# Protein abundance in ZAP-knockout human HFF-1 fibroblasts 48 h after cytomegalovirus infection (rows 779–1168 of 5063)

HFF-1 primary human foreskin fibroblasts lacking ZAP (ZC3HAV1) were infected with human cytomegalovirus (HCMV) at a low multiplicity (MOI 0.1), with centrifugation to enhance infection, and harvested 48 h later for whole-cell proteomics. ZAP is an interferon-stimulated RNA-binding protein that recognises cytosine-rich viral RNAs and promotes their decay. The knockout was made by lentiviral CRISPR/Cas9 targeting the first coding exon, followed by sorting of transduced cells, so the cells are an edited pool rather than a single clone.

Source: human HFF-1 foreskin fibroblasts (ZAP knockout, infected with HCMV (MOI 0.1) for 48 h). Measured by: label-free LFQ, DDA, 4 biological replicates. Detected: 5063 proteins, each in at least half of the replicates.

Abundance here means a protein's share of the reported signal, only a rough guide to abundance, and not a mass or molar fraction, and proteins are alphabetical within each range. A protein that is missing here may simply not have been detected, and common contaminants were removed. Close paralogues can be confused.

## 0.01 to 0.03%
ABCD3 (ATP-binding cassette sub-family D member 3); ABCE1 (ATP-binding cassette sub-family E member 1); ABCF2 (ATP-binding cassette sub-family F member 2); ACAA1 (3-ketoacyl-CoA thiolase, peroxisomal); ACADM (Medium-chain specific acyl-CoA dehydrogenase, mitochondrial); ACIN1 (Apoptotic chromatin condensation inducer in the nucleus); ACOT7 (Cytosolic acyl coenzyme A thioester hydrolase); ACTBL2 (Beta-actin-like protein 2); ADH5 (Alcohol dehydrogenase class-3); AFG3L2 (Mitochondrial inner membrane m-AAA protease component AFG3L2); AHNAK2 (Protein AHNAK2); AHSA1 (Activator of 90 kDa heat shock protein ATPase homolog 1); AIFM1 (Apoptosis-inducing factor 1, mitochondrial).
AIMP1 (Aminoacyl tRNA synthase complex-interacting multifunctional protein 1); AK2 (Adenylate kinase 2, mitochondrial); AK3 (GTP:AMP phosphotransferase AK3, mitochondrial); AKR1A1 (Aldo-keto reductase family 1 member A1); ALCAM (CD166 antigen); ALDH1L2 (Mitochondrial 10-formyltetrahydrofolate dehydrogenase); ALDH2 (Aldehyde dehydrogenase, mitochondrial); ALDH7A1 (Alpha-aminoadipic semialdehyde dehydrogenase); ANO10 (Anoctamin-10); ANP32A (Acidic leucine-rich nuclear phosphoprotein 32 family member A); ANP32B (Acidic leucine-rich nuclear phosphoprotein 32 family member B); AP1G1 (AP-1 complex subunit gamma-1); AP1M1 (AP-1 complex subunit mu-1).
AP2A2 (AP-2 complex subunit alpha-2); APEX1 (DNA repair nuclease/redox regulator APEX1); ARL6IP5 (PRA1 family protein 3); ARPC5 (Actin-related protein 2/3 complex subunit 5); ASAH1 (Acid ceramidase); ASS1 (Argininosuccinate synthase); ATP13A1 (Endoplasmic reticulum transmembrane helix translocase); ATP2B1 (Plasma membrane calcium-transporting ATPase 1); ATP5MG (ATP synthase F(0) complex subunit g, mitochondrial); ATP5PF (ATP synthase peripheral stalk subunit F6, mitochondrial); ATP6V1E1 (V-type proton ATPase subunit E 1); ATPAF1 (ATP synthase mitochondrial F1 complex assembly factor 1); ATXN2L (Ataxin-2-like protein).
BAG2 (BAG family molecular chaperone regulator 2); BAG3 (BAG family molecular chaperone regulator 3); BAX (Apoptosis regulator BAX); BCLAF1 (Bcl-2-associated transcription factor 1); BSG (Basigin); BTF3 (Transcription factor BTF3); BZW1 (eIF5-mimic protein 2); C1QBP (Complement component 1 Q subcomponent-binding protein, mitochondrial); CACYBP (Calcyclin-binding protein); CAMK2D (Calcium/calmodulin-dependent protein kinase type II subunit delta); CARS1 (Cysteine--tRNA ligase, cytoplasmic); CBX3 (Chromobox protein homolog 3); CCAR2 (Cell cycle and apoptosis regulator protein 2).
CD109 (CD109 antigen); CDC37 (Hsp90 co-chaperone Cdc37); CDC42 (Cell division control protein 42 homolog); CDC5L (Cell division cycle 5-like protein); CDK1 (Cyclin-dependent kinase 1); CEP170 (Centrosomal protein of 170 kDa); CISD2 (CDGSH iron-sulfur domain-containing protein 2); CLPTM1 (Putative lipid scramblase CLPTM1); CLTA (Clathrin light chain A); CMPK1 (UMP-CMP kinase); CNDP2 (Cytosolic non-specific dipeptidase); CNN1 (Calponin-1); CNN2 (Calponin-2).
CNOT1 (CCR4-NOT transcription complex subunit 1); CNPY2 (Protein canopy homolog 2); COL1A1 (Collagen alpha-1(I) chain); COL1A2 (Collagen alpha-2(I) chain); COMT (Catechol O-methyltransferase); COPS2 (COP9 signalosome complex subunit 2); COPS4 (COP9 signalosome complex subunit 4); COPZ1 (Coatomer subunit zeta-1); CORO1B (Coronin-1B); COTL1 (Coactosin-like protein); CPNE1 (Copine-1); CPNE3 (Copine-3); CPSF6 (Cleavage and polyadenylation specificity factor subunit 6).
CPT1A (Carnitine O-palmitoyltransferase 1, liver isoform); CRYZ (Quinone oxidoreductase); CSNK2A1/CSNK2A3 (Casein kinase II subunit alpha); CSRP1 (Cysteine and glycine-rich protein 1); CTNNB1 (Catenin beta-1); CTNND1 (Catenin delta-1); CTPS1 (CTP synthase 1); CTSA (Lysosomal protective protein); CYB5A (Cytochrome b5); DBNL (Drebrin-like protein); DDX24 (ATP-dependent RNA helicase DDX24); DDX46 (Probable ATP-dependent RNA helicase DDX46); DEK (Protein DEK).
DHRS7 (Dehydrogenase/reductase SDR family member 7); DHX30 (ATP-dependent RNA helicase DHX30); DKC1 (H/ACA ribonucleoprotein complex subunit DKC1); DLAT (Dihydrolipoyllysine-residue acetyltransferase component of pyruvate dehydrogenase complex, mitochondrial); DNAJA1 (DnaJ homolog subfamily A member 1); DNAJA2 (DnaJ homolog subfamily A member 2); DNAJC13 (DnaJ homolog subfamily C member 13); DNMT1 (DNA (cytosine-5)-methyltransferase 1); DOCK7 (Dedicator of cytokinesis protein 7); DPM1 (Dolichol-phosphate mannosyltransferase subunit 1); DSP (Desmoplakin); DSTN (Destrin); DYNC1I2 (Cytoplasmic dynein 1 intermediate chain 2).
DYNC1LI1 (Cytoplasmic dynein 1 light intermediate chain 1); DYNLL1 (Dynein light chain 1, cytoplasmic); DYNLRB1 (Dynein light chain roadblock-type 1); ECPAS (Proteasome adapter and scaffold protein ECM29); EDC4 (Enhancer of mRNA-decapping protein 4); EHD4 (EH domain-containing protein 4); EIF2A (Eukaryotic translation initiation factor 2A); EIF2S2 (Eukaryotic translation initiation factor 2 subunit 2); EIF3D (Eukaryotic translation initiation factor 3 subunit D); EIF3G (Eukaryotic translation initiation factor 3 subunit G); EIF3H (Eukaryotic translation initiation factor 3 subunit H); EIF3M (Eukaryotic translation initiation factor 3 subunit M); EIF4A2 (Eukaryotic initiation factor 4A-II).
EIF4B (Eukaryotic translation initiation factor 4B); EIF5 (Eukaryotic translation initiation factor 5); EIF5B (Eukaryotic translation initiation factor 5B); EIF6 (Eukaryotic translation initiation factor 6); ELOB (Elongin-B); ELOC (Elongin-C); ELOVL1 (Very long chain fatty acid elongase 1); EMD (Emerin); EPHA2 (Ephrin type-A receptor 2); ESYT2 (Extended synaptotagmin-2); ETHE1 (Persulfide dioxygenase ETHE1, mitochondrial); FAF2 (FAS-associated factor 2); FAM114A1 (Protein NOXP20).
FAM120A (Constitutive coactivator of PPAR-gamma-like protein 1); FAP (Prolyl endopeptidase FAP); FARSA (Phenylalanine--tRNA ligase alpha subunit); FAU (Ubiquitin-like FUBI-ribosomal protein eS30 fusion protein); FBLN2 (Fibulin-2); FDXR (NADPH:adrenodoxin oxidoreductase, mitochondrial); FEN1 (Flap endonuclease 1); FHL1 (Four and a half LIM domains protein 1); FKBP11 (Peptidyl-prolyl cis-trans isomerase FKBP11); FKBP2 (Peptidyl-prolyl cis-trans isomerase FKBP2); FKBP4 (Peptidyl-prolyl cis-trans isomerase FKBP4); FLII (Protein flightless-1 homolog); FLOT1 (Flotillin-1).
FLOT2 (Flotillin-2); FTL (Ferritin light chain); FUBP3 (Far upstream element-binding protein 3); FXR1 (RNA-binding protein FXR1); G3BP2 (Ras GTPase-activating protein-binding protein 2); GALNT2 (Polypeptide N-acetylgalactosaminyltransferase 2); GART (Trifunctional purine biosynthetic protein adenosine-3); GBF1 (Golgi-specific brefeldin A-resistance guanine nucleotide exchange factor 1); GBP1 (Guanylate-binding protein 1); GDI1 (Rab GDP dissociation inhibitor alpha); GET3 (ATPase GET3); GFM1 (Elongation factor G, mitochondrial); GGH (Gamma-glutamyl hydrolase).
GLB1 (Beta-galactosidase); GLRX3 (Glutaredoxin-3); GNA11 (Guanine nucleotide-binding protein subunit alpha-11); GNAS (Guanine nucleotide-binding protein G(s) subunit alpha isoforms short); GOLGA4 (Golgin subfamily A member 4); GOLGB1 (Golgin subfamily B member 1); GORASP2 (Golgi reassembly-stacking protein 2); GOT1 (Aspartate aminotransferase, cytoplasmic); GPNMB (Transmembrane glycoprotein NMB); GRHPR (Glyoxylate reductase/hydroxypyruvate reductase); GRPEL1 (GrpE protein homolog 1, mitochondrial); GSR (Glutathione reductase, mitochondrial); GTF2I (General transcription factor II-I).
HCFC1 (Host cell factor 1); HDAC2 (Histone deacetylase 2); HEATR1 (HEAT repeat-containing protein 1); HERC4 (Probable E3 ubiquitin-protein ligase HERC4); HEXA (Beta-hexosaminidase subunit alpha); HIBADH (3-hydroxyisobutyrate dehydrogenase, mitochondrial); HINT1 (Adenosine 5'-monophosphoramidase HINT1); HMGA1 (High mobility group protein HMG-I/HMG-Y); HSPA2 (Heat shock-related 70 kDa protein 2); HSPB6 (Heat shock protein beta-6); IARS2 (Isoleucine--tRNA ligase, mitochondrial); IDH1 (Isocitrate dehydrogenase [NADP] cytoplasmic); IDH3A (Isocitrate dehydrogenase [NAD] subunit alpha, mitochondrial).
IFITM3 (Interferon-induced transmembrane protein 3); IGF2BP2 (Insulin-like growth factor 2 mRNA-binding protein 2); IGF2R (Cation-independent mannose-6-phosphate receptor); ILK (Scaffold protein ILK); ILVBL (2-hydroxyacyl-CoA lyase 2); IMPDH2 (Inosine-5'-monophosphate dehydrogenase 2); INF2 (Inverted formin-2); IPO9 (Importin-9); ITGA3 (Integrin alpha-3); ITGAV (Integrin alpha-V); KLC1 (Kinesin light chain 1); KPNA4 (Importin subunit alpha-3); LARP1 (La-related protein 1).
LPP (Lipoma-preferred partner); LRRC47 (Leucine-rich repeat-containing protein 47); LTA4H (Leukotriene A-4 hydrolase); MAN2B1 (Lysosomal alpha-mannosidase); MAT2A (S-adenosylmethionine synthase isoform type-2); MBOAT7 (Membrane-bound acylglycerophosphatidylinositol O-acyltransferase MBOAT7); MCFD2 (Multiple coagulation factor deficiency protein 2); MCM2 (DNA replication licensing factor MCM2); MCM4 (DNA replication licensing factor MCM4); MCM6 (DNA replication licensing factor MCM6); MCM7 (DNA replication licensing factor MCM7); MLEC (Malectin); MME (Neprilysin).
MMP14 (Matrix metalloproteinase-14); MOGS (Mannosyl-oligosaccharide glucosidase); MPRIP (Myosin phosphatase Rho-interacting protein); MRC2 (C-type mannose receptor 2); MTA2 (Metastasis-associated protein MTA2); MTDH (Protein LYRIC); MTHFD1L (Monofunctional C1-tetrahydrofolate synthase, mitochondrial); MTREX (Exosome RNA helicase MTR4); MYADM (Myeloid-associated differentiation marker); MYH14 (Myosin-14); MYO1D (Unconventional myosin-Id); MYO5A (Unconventional myosin-Va); MYO6 (Unconventional myosin-VI).
NAA15 (N-alpha-acetyltransferase 15, NatA auxiliary subunit); NAGK (N-acetyl-D-glucosamine kinase); NANS (N-acetylneuraminate-9-phosphate synthase); NAPA (Alpha-soluble NSF attachment protein); NAT10 (RNA cytidine acetyltransferase); NCKAP1 (Nck-associated protein 1); NDUFA9 (NADH dehydrogenase [ubiquinone] 1 alpha subcomplex subunit 9, mitochondrial); NDUFS2 (NADH dehydrogenase [ubiquinone] iron-sulfur protein 2, mitochondrial); NDUFS3 (NADH dehydrogenase [ubiquinone] iron-sulfur protein 3, mitochondrial); NEXN (Nexilin); NMT1 (Glycylpeptide N-tetradecanoyltransferase 1); NNMT (Nicotinamide N-methyltransferase); NPC1 (NPC intracellular cholesterol transporter 1).
NSFL1C (NSFL1 cofactor p47); NSUN2 (RNA cytosine C(5)-methyltransferase NSUN2); NUCB1 (Nucleobindin-1); NUDT21 (Cleavage and polyadenylation specificity factor subunit 5); NUP155 (Nuclear pore complex protein Nup155); NUP205 (Nuclear pore complex protein Nup205); NUTF2 (Nuclear transport factor 2); OAS2 (2'-5'-oligoadenylate synthase 2); OASL (2'-5'-oligoadenylate synthase-like protein); OCIAD1 (OCIA domain-containing protein 1); OPA1 (Dynamin-like GTPase OPA1, mitochondrial); OXSR1 (Serine/threonine-protein kinase OSR1); PAK2 (Serine/threonine-protein kinase PAK 2).
PALLD (Palladin); PARVA (Alpha-parvin); PCK2 (Phosphoenolpyruvate carboxykinase [GTP], mitochondrial); PCMT1 (Protein-L-isoaspartate(D-aspartate) O-methyltransferase); PDCD11 (Protein RRP5 homolog); PDIA5 (Protein disulfide-isomerase A5); PFKL (ATP-dependent 6-phosphofructokinase, liver type); PGM1 (Phosphoglucomutase-1); PGM3 (Phosphoacetylglucosamine mutase); PGRMC2 (Membrane-associated progesterone receptor component 2); PICALM (Phosphatidylinositol-binding clathrin assembly protein); PIGS (GPI-anchor transamidase component PIGS); PML (Protein PML).
POFUT1 (GDP-fucose protein O-fucosyltransferase 1); PPFIBP1 (Liprin-beta-1); PRKACA (cAMP-dependent protein kinase catalytic subunit alpha); PRKAR1A (cAMP-dependent protein kinase type I-alpha regulatory subunit); PRKAR2A (cAMP-dependent protein kinase type II-alpha regulatory subunit); PRRC2C (Protein PRRC2C); PSAT1 (Phosphoserine aminotransferase); PSMA2 (Proteasome subunit alpha type-2); PSMB3 (Proteasome subunit beta type-3); PSMB6 (Proteasome subunit beta type-6); PSMD4 (26S proteasome non-ATPase regulatory subunit 4); PSMD5 (26S proteasome non-ATPase regulatory subunit 5); PSMD7 (26S proteasome non-ATPase regulatory subunit 7).
PSME2 (Proteasome activator complex subunit 2); PSME3 (Proteasome activator complex subunit 3); PSPC1 (Paraspeckle component 1); PXN (Paxillin); PYCR1 (Pyrroline-5-carboxylate reductase 1, mitochondrial); RAB18 (Ras-related protein Rab-18); RAB3GAP2 (Rab3 GTPase-activating protein non-catalytic subunit); RALA (Ras-related protein Ral-A); RBBP7 (Histone-binding protein RBBP7); RCN2 (Reticulocalbin-2); REEP5 (Receptor expression-enhancing protein 5); RER1 (Protein RER1); RHOC (Rho-related GTP-binding protein RhoC).
RNH1 (Ribonuclease inhibitor); RNPEP (Aminopeptidase B); RPL29 (Large ribosomal subunit protein eL29); RPL34 (Large ribosomal subunit protein eL34); RPL38 (Large ribosomal subunit protein eL38); RPS28 (Small ribosomal subunit protein eS28); RRAS (Ras-related protein R-Ras); RSU1 (Ras suppressor protein 1); RTN3 (Reticulon-3); RTRAF (RNA transcription, translation and transport factor protein); SAE1 (SUMO-activating enzyme subunit 1); SCCPDH (Saccharopine dehydrogenase-like oxidoreductase); SCFD1 (Sec1 family domain-containing protein 1).
SDCBP (Syntenin-1); SDHB (Succinate dehydrogenase [ubiquinone] iron-sulfur subunit, mitochondrial); SEC11A (Signal peptidase complex catalytic subunit SEC11A); SEC24C (Protein transport protein Sec24C); SEC24D (Protein transport protein Sec24D); SERPINB1 (Leukocyte elastase inhibitor); SERPINE1 (Plasminogen activator inhibitor 1); SERPINE2 (Glia-derived nexin); SF1 (Splicing factor 1); SF3A3 (Splicing factor 3A subunit 3); SFXN3 (Sideroflexin-3); SH3BGRL3 (SH3 domain-binding glutamic acid-rich-like protein 3); SLC1A5 (Neutral amino acid transporter B(0)).
SLC25A1 (Tricarboxylate transport protein, mitochondrial); SMARCA5 (SWI/SNF-related matrix-associated actin-dependent regulator of chromatin subfamily A member 5); SMC3 (Structural maintenance of chromosomes protein 3); SMTN (Smoothelin); SNRPA (U1 small nuclear ribonucleoprotein A); SNRPD2 (Small nuclear ribonucleoprotein Sm D2); SNRPF (Small nuclear ribonucleoprotein F); SNX1 (Sorting nexin-1); SNX2 (Sorting nexin-2); SNX3 (Sorting nexin-3); SP100 (Nuclear autoantigen Sp-100); SPAG9 (C-Jun-amino-terminal kinase-interacting protein 4); SPATS2L (SPATS2-like protein).
SQSTM1 (Sequestosome-1); SRM (Spermidine synthase); SRP14 (Signal recognition particle 14 kDa protein); SRP54 (Signal recognition particle subunit SRP54); SRP68 (Signal recognition particle subunit SRP68); SRP72 (Signal recognition particle subunit SRP72); SRPRB (Signal recognition particle receptor subunit beta); SRRT (Serrate RNA effector molecule homolog); SRSF2 (Serine/arginine-rich splicing factor 2); SRSF6 (Serine/arginine-rich splicing factor 6); SRSF9 (Serine/arginine-rich splicing factor 9); SSBP1 (Single-stranded DNA-binding protein, mitochondrial); SSRP1 (FACT complex subunit SSRP1).
ST13/ST13P5 (Hsc70-interacting protein); STAT2 (Signal transducer and activator of transcription 2); STAT3 (Signal transducer and activator of transcription 3); STAU1 (Double-stranded RNA-binding protein Staufen homolog 1); SUB1 (Activated RNA polymerase II transcriptional coactivator p15); SUCLA2 (Succinate--CoA ligase [ADP-forming] subunit beta, mitochondrial); SUCLG1 (Succinate--CoA ligase [ADP/GDP-forming] subunit alpha, mitochondrial); SUCLG2 (Succinate--CoA ligase [GDP-forming] subunit beta, mitochondrial); SUGT1 (Protein SGT1 homolog); TAP1 (Antigen peptide transporter 1); TAP2 (Antigen peptide transporter 2); TAPBP (Tapasin); TCIRG1 (V-type proton ATPase 116 kDa subunit a 3).
THRAP3 (Thyroid hormone receptor-associated protein 3); TJP1 (Tight junction protein 1); TM9SF3 (Transmembrane 9 superfamily member 3); TMED2 (Transmembrane emp24 domain-containing protein 2); TMEM109 (Voltage-gated monoatomic cation channel TMEM109); TMEM14C (Transmembrane protein 14C); TMEM214 (Transmembrane protein 214); TMOD3 (Tropomodulin-3); TNKS1BP1 (182 kDa tankyrase-1-binding protein); TOMM40 (Mitochondrial import receptor subunit TOM40 homolog); TOMM70 (Mitochondrial import receptor subunit TOM70); TOR1AIP1 (Torsin-1A-interacting protein 1); TRA2B (Transformer-2 protein homolog beta).
TRAM1 (Translocating chain-associated membrane protein 1); TRAP1 (Heat shock protein 75 kDa, mitochondrial); TSPO (Translocator protein); TUBA1A/TUBA3D/TUBA3C/… (Tubulin alpha-1A chain); TUBB2A (Tubulin beta-2A chain); TUBB3 (Tubulin beta-3 chain); TWF2 (Twinfilin-2); TXNDC12 (Thioredoxin domain-containing protein 12); TXNL1 (Thioredoxin-like protein 1); U2AF1 (Splicing factor U2AF 35 kDa subunit); U2AF2 (Splicing factor U2AF 65 kDa subunit); UACA (Uveal autoantigen with coiled-coil domains and ankyrin repeats); UAP1 (UDP-N-acetylhexosamine pyrophosphorylase).
UBA2 (SUMO-activating enzyme subunit 2); UBA6 (Ubiquitin-like modifier-activating enzyme 6); UBAP2L (Ubiquitin-associated protein 2-like); UBE2V1 (Ubiquitin-conjugating enzyme E2 variant 1); UFD1 (Ubiquitin recognition factor in ER-associated degradation protein 1); UFL1 (E3 UFM1-protein ligase 1); UQCRFS1/UQCRFS1P1 (Cytochrome b-c1 complex subunit Rieske, mitochondrial); USP14 (Ubiquitin carboxyl-terminal hydrolase 14); VAPB (Vesicle-associated membrane protein-associated protein B/C); VPS26A (Vacuolar protein sorting-associated protein 26A); XRN2 (5'-3' exoribonuclease 2); ZC3HAV1 (Zinc finger CCCH-type antiviral protein 1); ZMPSTE24 (CAAX prenyl protease 1 homolog).